# Sgcd (Sarcoglycan, delta), Rattus norvegicus

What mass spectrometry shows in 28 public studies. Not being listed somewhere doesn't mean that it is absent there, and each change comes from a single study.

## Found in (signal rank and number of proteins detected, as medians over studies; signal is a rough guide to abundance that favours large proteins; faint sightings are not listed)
- heart; rank 740 of 4200 (9 studies, middle half 580 to 930)
- heart left ventricle; rank 730 of 3300 (4 studies, 500 to 940)
- left ventricle; rank 1000 of 5400 (1 study)
- left atrium; rank 1100 of 5600 (1 study)
- right atrium; rank 1200 of 5700 (1 study)
- right ventricle; rank 1200 of 5300 (1 study)
- atrial cardiomyocytes; rank 1100 of 4400 (1 study)
- skeletal muscle; rank 980 of 3400 (1 study)
- bone marrow mesenchymal stromal cells; rank 1600 of 7300 (1 study)
- cardiomyocytes; rank 1400 of 4700 (2 studies, 1400 to 1500)
- cardiomyocyte-neuron co-culture; rank 1400 of 2500 (1 study)
- lung; rank 2500 of 7600 (2 studies, 2500 to 2600)
- cochlea; rank 1400 of 2000 (1 study)
- astrocytes; rank 2400 of 3700 (1 study)
- trigeminal ganglion; rank 2800 of 4800 (1 study)
- neurointermediate lobe of pituitary; rank 5100 of 7800 (1 study)

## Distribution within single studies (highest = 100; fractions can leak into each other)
- skeletal muscle 100, lung 29, testis 8, kidney 4

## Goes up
- NHE6 knockout vs wild type, in hippocampus of 8.5-month-old male rats: 1.5-fold (n=7)
- 3 days of differentiation vs undifferentiated myoblasts, in membrane-enriched fraction of rat L6 myoblast cell line differentiated into myotubes: 1.5-fold (n=3)
- 7-day myotubes vs undifferentiated myoblasts, in membrane-enriched fraction of rat L6 myoblast cell line differentiated into myotubes: 1.6-fold (n=3)

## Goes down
- Tbx18 transduction vs GFP transduction, in neonatal rat ventricular myocytes in culture: 1.4-fold (n=5)

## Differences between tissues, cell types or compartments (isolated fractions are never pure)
- lung vs kidney, in Rattus norvegicus: 7.3-fold higher (n=4)
- leg muscle vs kidney, in Rattus norvegicus: 30-fold higher (n=4)